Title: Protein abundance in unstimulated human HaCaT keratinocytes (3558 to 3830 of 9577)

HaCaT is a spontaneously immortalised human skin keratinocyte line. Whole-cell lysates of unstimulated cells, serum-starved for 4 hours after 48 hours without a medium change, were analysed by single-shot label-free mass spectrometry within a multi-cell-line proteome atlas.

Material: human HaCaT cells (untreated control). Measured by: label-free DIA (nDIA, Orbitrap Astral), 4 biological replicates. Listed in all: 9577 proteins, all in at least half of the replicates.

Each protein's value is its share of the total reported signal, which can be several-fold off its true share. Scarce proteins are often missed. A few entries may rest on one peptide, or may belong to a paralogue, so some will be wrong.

F-box only protein 3 (FBXO3); 34 ppm
Arginine and glutamate-rich protein 1 (ARGLU1); 34 ppm
Homer protein homolog 3 (HOMER3); 34 ppm
Neurofascin (NFASC); 34 ppm
TBC1 domain family member 10B (TBC1D10B); 34 ppm
Vitamin K-dependent gamma-carboxylase (GGCX); 34 ppm
Putative DENN domain-containing protein 10 B (DENND10P1); 34 ppm
DNA-3-methyladenine glycosylase (MPG); 34 ppm
Abl interactor 2 (ABI2); 34 ppm
Evolutionarily conserved signaling intermediate in Toll pathway, mitochondrial (ECSIT); 33 ppm
Arfaptin-2 (ARFIP2); 33 ppm
Trafficking protein particle complex subunit 1 (TRAPPC1); 33 ppm
Signal transducing adapter molecule 1 (STAM); 33 ppm
Protein YIPF5 (YIPF5); 33 ppm
Bromodomain-containing protein 3 (BRD3); 33 ppm
ER membrane protein complex subunit 8 (EMC8); 33 ppm
5'-nucleotidase (NT5E); 33 ppm
Oxysterol-binding protein-related protein 11 (OSBPL11); 33 ppm
Complex I intermediate-associated protein 30, mitochondrial (NDUFAF1); 33 ppm
Actin-histidine N-methyltransferase (SETD3); 33 ppm
Conserved oligomeric Golgi complex subunit 3 (COG3); 33 ppm
UPF0696 protein C11orf68 (C11orf68); 33 ppm
ADP-ribose pyrophosphatase, mitochondrial (NUDT9); 33 ppm
Polyadenylate-binding protein-interacting protein 2 (PAIP2); 33 ppm
Actin-related protein 10 (ACTR10); 33 ppm
Serine/threonine-protein kinase WNK1 (WNK1); 33 ppm
tRNA (guanine(27)-N(2))-dimethyltransferase (TRMT1L); 33 ppm
Small ribosomal subunit protein uS14m (MRPS14); 33 ppm
A-kinase anchor protein 1, mitochondrial (AKAP1); 33 ppm
Ephrin-B1 (EFNB1); 33 ppm
Caytaxin (ATCAY); 33 ppm
Ribosomal protein S6 kinase alpha-2 (RPS6KA2); 33 ppm
Cystatin-A (CSTA); 33 ppm
Ubiquinol-cytochrome c reductase complex assembly factor 1 (UQCC1); 33 ppm
Prostaglandin E synthase (PTGES); 33 ppm
Protein CMSS1 (CMSS1); 33 ppm
Bromodomain adjacent to zinc finger domain protein 1A (BAZ1A); 33 ppm
Vesicle transport through interaction with t-SNAREs homolog 1B (VTI1B); 33 ppm
Golgin subfamily A member 5 (GOLGA5); 33 ppm
Protein deacetylase HDAC6 (HDAC6); 33 ppm
Transcription factor SOX-15 (SOX15); 33 ppm
Long-chain-fatty-acid--CoA ligase 1 (ACSL1); 33 ppm
Golgi SNAP receptor complex member 2 (GOSR2); 33 ppm
MYND-type zinc finger-containing chromatin reader ZMYND8 (ZMYND8); 33 ppm
Serine/threonine-protein phosphatase 2A 55 kDa regulatory subunit B delta isoform (PPP2R2D); 33 ppm
Ergosterol biosynthetic protein 28 homolog (ERG28); 33 ppm
Endonuclease G, mitochondrial (ENDOG); 33 ppm
Cytochrome c oxidase assembly factor 7 (COA7); 33 ppm
SEC14-like protein 2 (SEC14L2); 33 ppm
Deoxycytidine kinase (DCK); 33 ppm
Mitochondrial import inner membrane translocase subunit Tim23 (TIMM23); 33 ppm
RalBP1-associated Eps domain-containing protein 1 (REPS1); 33 ppm
Protein FAM184A (FAM184A); 33 ppm
Thioredoxin-related transmembrane protein 4 (TMX4); 33 ppm
Ubiquitin carboxyl-terminal hydrolase 11 (USP11); 33 ppm
Cadherin-2 (CDH2); 33 ppm
Leucine--tRNA ligase, mitochondrial (LARS2); 33 ppm
Unhealthy ribosome biogenesis protein 2 homolog (URB2); 33 ppm
UPF0598 protein C8orf82 (C8orf82); 33 ppm
Lethal(2) giant larvae protein homolog 1 (LLGL1); 33 ppm
GA-binding protein alpha chain (GABPA); 33 ppm
Calsyntenin-2 (CLSTN2); 33 ppm
Huntingtin-interacting protein 1-related protein (HIP1R); 33 ppm
Crooked neck-like protein 1 (CRNKL1); 33 ppm
MAGUK p55 subfamily member 7 (MPP7); 33 ppm
Large ribosomal subunit protein bL28m (MRPL28); 33 ppm
FUN14 domain-containing protein 2 (FUNDC2); 33 ppm
Small ribosomal subunit protein mS26 (MRPS26); 33 ppm
Nucleolar pre-ribosomal-associated protein 1 (URB1); 33 ppm
Deoxycytidylate deaminase (DCTD); 33 ppm
Anaphase-promoting complex subunit 1 (ANAPC1); 33 ppm
Regulatory-associated protein of mTOR (RPTOR); 33 ppm
Alpha-ketoglutarate-dependent dioxygenase FTO (FTO); 32 ppm
TBC1 domain family member 9B (TBC1D9B); 32 ppm
Charged multivesicular body protein 1b (CHMP1B); 32 ppm
Gasdermin-E (GSDME); 32 ppm
Myosin phosphatase Rho-interacting protein (MPRIP); 32 ppm
Protein XRP2 (RP2); 32 ppm
DnaJ homolog subfamily B member 4 (DNAJB4); 32 ppm
Cilia- and flagella-associated protein 46 (CFAP46); 32 ppm
WD repeat-containing protein 46 (WDR46); 32 ppm
rRNA N(6)-adenosine-methyltransferase METTL5 (METTL5); 32 ppm
Transformation/transcription domain-associated protein (TRRAP); 32 ppm
E3 ubiquitin-protein ligase ARIH1 (ARIH1); 32 ppm
UDP-N-acetylglucosamine transferase subunit ALG13 (ALG13); 32 ppm
Retinoic acid receptor RXR-beta (RXRB); 32 ppm
TNF receptor-associated factor 2 (TRAF2); 32 ppm
GDP-fucose protein O-fucosyltransferase 1 (POFUT1); 32 ppm
Lysosomal alpha-mannosidase (MAN2B1); 32 ppm
Nucleolar protein 6 (NOL6); 32 ppm
Bifunctional 3'-phosphoadenosine 5'-phosphosulfate synthase 2 (PAPSS2); 32 ppm
Trafficking protein particle complex subunit 4 (TRAPPC4); 32 ppm
Lysophospholipid acyltransferase LPCAT4 (LPCAT4); 32 ppm
Rab GTPase-binding effector protein 2 (RABEP2); 32 ppm
Sin3 histone deacetylase corepressor complex component SDS3 (SUDS3); 32 ppm
Protein-lysine N-trimethyltransferase SMYD5 (SMYD5); 32 ppm
Importin-11 (IPO11); 32 ppm
Protein furry homolog-like (FRYL); 32 ppm
Motile sperm domain-containing protein 2 (MOSPD2); 32 ppm
Integrator complex assembly factor BRAT1 (BRAT1); 32 ppm
Ankyrin repeat domain-containing protein 22 (ANKRD22); 32 ppm
RNA polymerase II subunit A C-terminal domain phosphatase (CTDP1); 32 ppm
Trans-acting T-cell-specific transcription factor GATA-3 (GATA3); 32 ppm
Double-stranded RNA-binding protein Staufen homolog 2 (STAU2); 32 ppm
Golgin subfamily A member 3 (GOLGA3); 32 ppm
Myelin protein zero-like protein 2 (MPZL2); 32 ppm
Sperm-associated antigen 1 (SPAG1); 32 ppm
Deaminated glutathione amidase (NIT1); 32 ppm
Tetratricopeptide repeat protein 27 (TTC27); 32 ppm
Ubiquitin-like modifier-activating enzyme ATG7 (ATG7); 32 ppm
REST corepressor 3 (RCOR3); 32 ppm
Anaphase-promoting complex subunit 2 (ANAPC2); 32 ppm
Pogo transposable element with ZNF domain (POGZ); 32 ppm
TSC22 domain family protein 1 (TSC22D1); 32 ppm
WD repeat and HMG-box DNA-binding protein 1 (WDHD1); 32 ppm
Cytosolic 5'-nucleotidase 3A (NT5C3A); 32 ppm
TBC1 domain family member 23 (TBC1D23); 32 ppm
Golgi phosphoprotein 3 (GOLPH3); 32 ppm
ATP-binding cassette sub-family B member 6 (ABCB6); 32 ppm
Angio-associated migratory cell protein (AAMP); 32 ppm
DNA dC->dU-editing enzyme APOBEC-3F (APOBEC3F); 32 ppm
Methyl-CpG-binding protein 2 (MECP2); 32 ppm
Coronin-2A (CORO2A); 32 ppm
Chromatin assembly factor 1 subunit B (CHAF1B); 32 ppm
Spartin (SPART); 32 ppm
Guanine nucleotide-binding protein subunit alpha-15 (GNA15); 32 ppm
Ras-related protein Rab-43 (RAB43); 32 ppm
Transmembrane protein 14C (TMEM14C); 32 ppm
Galactose mutarotase (GALM); 32 ppm
Selenoprotein S (SELENOS); 32 ppm
Charged multivesicular body protein 7 (CHMP7); 32 ppm
Misshapen-like kinase 1 (MINK1); 32 ppm
ESF1 homolog (ESF1); 32 ppm
BAG family molecular chaperone regulator 5 (BAG5); 32 ppm
Zinc finger CCCH domain-containing protein 4 (ZC3H4); 32 ppm
Propionyl-CoA carboxylase beta chain, mitochondrial (PCCB); 32 ppm
Zinc finger CCCH domain-containing protein 7B (ZC3H7B); 32 ppm
Ubiquitin carboxyl-terminal hydrolase 48 (USP48); 31 ppm
E3 ubiquitin-protein ligase HECTD3 (HECTD3); 31 ppm
Leucine zipper protein 1 (LUZP1); 31 ppm
Exportin-4 (XPO4); 31 ppm
Probable U3 small nucleolar RNA-associated protein 11 (UTP11); 31 ppm
Pleckstrin homology domain-containing family M member 2 (PLEKHM2); 31 ppm
Transmembrane protein 223 (TMEM223); 31 ppm
Cytochrome c oxidase subunit 7A2-like, mitochondrial (COX7A2L); 31 ppm
Protein LLP homolog (LLPH); 31 ppm
Protein FMC1 homolog (FMC1); 31 ppm
Protein mono-ADP-ribosyltransferase PARP14 (PARP14); 31 ppm
Serine/threonine-protein kinase N1 (PKN1); 31 ppm
Grancalcin (GCA); 31 ppm
Ras association domain-containing protein 8 (RASSF8); 31 ppm
BolA-like protein 1 (BOLA1); 31 ppm
Kinesin-like protein KIF13A (KIF13A); 31 ppm
Elongator complex protein 2 (ELP2); 31 ppm
Microtubule-associated protein RP/EB family member 3 (MAPRE3); 31 ppm
Coiled-coil domain-containing protein 134 (CCDC134); 31 ppm
Tyrosine-protein phosphatase non-receptor type 2 (PTPN2); 31 ppm
Tyrosine-protein kinase HCK (HCK); 31 ppm
Deubiquitinating protein VCPIP1 (VCPIP1); 31 ppm
Ubiquitin-conjugating enzyme E2 variant 3 (UEVLD); 31 ppm
Cation-dependent mannose-6-phosphate receptor (M6PR); 31 ppm
BPTF-associated chromatin complex component 1 (BACC1); 31 ppm
Acyl-CoA-binding domain-containing protein 5 (ACBD5); 31 ppm
UPF0488 protein C8orf33 (C8orf33); 31 ppm
BUD13 homolog (BUD13); 31 ppm
T-complex protein 11-like protein 1 (TCP11L1); 31 ppm
Ceroid-lipofuscinosis neuronal protein 6 (CLN6); 31 ppm
Sulfiredoxin-1 (SRXN1); 31 ppm
Receptor-type tyrosine-protein phosphatase S (PTPRS); 31 ppm
Cationic amino acid transporter 2 (SLC7A2); 31 ppm
Secernin-2 (SCRN2); 31 ppm
Dual specificity mitogen-activated protein kinase kinase 3 (MAP2K3); 31 ppm
Conserved oligomeric Golgi complex subunit 1 (COG1); 31 ppm
E3 ubiquitin-protein ligase SMURF1 (SMURF1); 31 ppm
STAM-binding protein (STAMBP); 31 ppm
Charged multivesicular body protein 2a (CHMP2A); 31 ppm
Protein PRRC2B (PRRC2B); 31 ppm
Vacuolar protein sorting-associated protein 51 homolog (VPS51); 31 ppm
MICOS complex subunit MIC13 (MICOS13); 31 ppm
Dual E2 ubiquitin-conjugating enzyme/E3 ubiquitin-protein ligase BIRC6 (BIRC6); 31 ppm
Kinetochore protein NDC80 homolog (NDC80); 31 ppm
Cornifin-B (SPRR1B); 31 ppm
Splicing factor, arginine/serine-rich 19 (SCAF1); 31 ppm
Threonylcarbamoyladenosine tRNA methylthiotransferase (CDKAL1); 31 ppm
Alpha-synuclein (SNCA); 31 ppm
Kinesin-like protein KIF14 (KIF14); 31 ppm
Telomere-associated protein RIF1 (RIF1); 31 ppm
Protein SCO2 homolog, mitochondrial (SCO2); 31 ppm
Dual specificity protein phosphatase 12 (DUSP12); 31 ppm
Oxysterol-binding protein-related protein 8 (OSBPL8); 31 ppm
Trinucleotide repeat-containing gene 6C protein (TNRC6C); 31 ppm
Protein PAT1 homolog 1 (PATL1); 31 ppm
Testis-expressed protein 264 (TEX264); 31 ppm
Origin recognition complex subunit 3 (ORC3); 31 ppm
Mitogen-activated protein kinase 8 (MAPK8); 31 ppm
Mitotic spindle assembly checkpoint protein MAD1 (MAD1L1); 31 ppm
E3 ubiquitin-protein ligase RNF181 (RNF181); 31 ppm
CCHC-type zinc finger nucleic acid binding protein (CNBP); 31 ppm
F-actin-uncapping protein LRRC16A (CARMIL1); 31 ppm
Vacuolar protein sorting-associated protein 11 homolog (VPS11); 31 ppm
ATP-dependent RNA helicase DDX24 (DDX24); 31 ppm
Keratin, type I cuticular Ha5 (KRT35); 31 ppm
DNA-directed RNA polymerase III subunit RPC5 (POLR3E); 31 ppm
Activator of basal transcription 1 (ABT1); 31 ppm
5'-AMP-activated protein kinase catalytic subunit alpha-2 (PRKAA2); 30 ppm
Uridine phosphorylase 1 (UPP1); 30 ppm
TATA-box-binding protein (TBP); 30 ppm
RNA 3'-terminal phosphate cyclase-like protein (RCL1); 30 ppm
Phosphatidylinositide phosphatase SAC2 (INPP5F); 30 ppm
Cofilin-2 (CFL2); 30 ppm
Probable arginine--tRNA ligase, mitochondrial (RARS2); 30 ppm
Anoctamin-6 (ANO6); 30 ppm
Major centromere autoantigen B (CENPB); 30 ppm
Trafficking protein particle complex subunit 5 (TRAPPC5); 30 ppm
Solute carrier family 35 member F6 (SLC35F6); 30 ppm
Tuftelin-interacting protein 11 (TFIP11); 30 ppm
Microfibrillar-associated protein 1 (MFAP1); 30 ppm
Lipid droplet-associated hydrolase (LDAH); 30 ppm
Non-structural maintenance of chromosomes element 3 homolog (NSMCE3); 30 ppm
Mediator of RNA polymerase II transcription subunit 20 (MED20); 30 ppm
Adaptin ear-binding coat-associated protein 1 (NECAP1); 30 ppm
Golgin subfamily B member 1 (GOLGB1); 30 ppm
Palmdelphin (PALMD); 30 ppm
Microtubule-associated protein 1 light chain 3 beta 2 (MAP1LC3B2/MAP1LC3B); 30 ppm
Secretory carrier-associated membrane protein 1 (SCAMP1); 30 ppm
Cytosolic Fe-S cluster assembly factor NUBP1 (NUBP1); 30 ppm
Ubiquitin carboxyl-terminal hydrolase 3 (USP3); 30 ppm
Tyrosine-protein phosphatase non-receptor type 9 (PTPN9); 30 ppm
Branched-chain alpha-ketoacid dehydrogenase kinase (BCKDK); 30 ppm
Short-chain dehydrogenase/reductase 3 (DHRS3); 30 ppm
Cartilage-associated protein (CRTAP); 30 ppm
U3 small nucleolar RNA-associated protein 6 homolog (UTP6); 30 ppm
Protein mono-ADP-ribosyltransferase PARP9 (PARP9); 30 ppm
Sororin (CDCA5); 30 ppm
BET1-like protein (BET1L); 30 ppm
SH3 and PX domain-containing protein 2B (SH3PXD2B); 30 ppm
Guanine nucleotide-exchange factor SEC12 (PREB); 30 ppm
Ribonuclease P protein subunit p38 (RPP38); 30 ppm
DNA-directed RNA polymerase III subunit RPC3 (POLR3C); 30 ppm
Ubiquinone biosynthesis monooxygenase COQ6, mitochondrial (COQ6); 30 ppm
Eukaryotic elongation factor 2 kinase (EEF2K); 30 ppm
Cohesin subunit SA-1 (STAG1); 30 ppm
Gamma-taxilin (TXLNG); 30 ppm
Nucleolar and spindle-associated protein 1 (NUSAP1); 30 ppm
Rho GTPase-activating protein 29 (ARHGAP29); 30 ppm
Protein bassoon (BSN); 30 ppm
ADP-ribosylation factor-binding protein GGA2 (GGA2); 30 ppm
DNA mismatch repair protein Msh3 (MSH3); 30 ppm
Syntaxin-4 (STX4); 30 ppm
N-alpha-acetyltransferase 35, NatC auxiliary subunit (NAA35); 30 ppm
Vacuole membrane protein 1 (VMP1); 30 ppm
COUP transcription factor 2 (NR2F2); 30 ppm
Hepatic leukemia factor (HLF); 30 ppm
Small ribosomal subunit protein uS3m (MRPS24); 30 ppm
Bifunctional arginine demethylase and lysyl-hydroxylase JMJD6 (JMJD6); 30 ppm
Inactive hydroxysteroid dehydrogenase-like protein 1 (HSDL1); 30 ppm
Mitochondrial import inner membrane translocase subunit Tim9 (TIMM9); 30 ppm
Protein ITPRID2 (ITPRID2); 30 ppm
CREB-binding protein (CREBBP); 30 ppm
Pseudouridylate synthase TRUB1 (TRUB1); 29 ppm
Biogenesis of lysosome-related organelles complex 1 subunit 1 (BLOC1S1); 29 ppm
Autophagy-related protein 16-1 (ATG16L1); 29 ppm
WD repeat and FYVE domain-containing protein 1 (WDFY1); 29 ppm
U3 small nucleolar RNA-associated protein 14 homolog C (UTP14C); 29 ppm
NEDD8 ultimate buster 1 (NUB1); 29 ppm
WW domain-binding protein 2 (WBP2); 29 ppm
Spermatid perinuclear RNA-binding protein (STRBP); 29 ppm
Protein JTB (JTB); 29 ppm
Myeloid leukemia factor 2 (MLF2); 29 ppm
Tissue alpha-L-fucosidase (FUCA1); 29 ppm
Coiled-coil domain-containing protein 93 (CCDC93); 29 ppm
tRNA (uracil-5-)-methyltransferase homolog A (TRMT2A); 29 ppm
ER membrane protein complex subunit 4 (EMC4); 29 ppm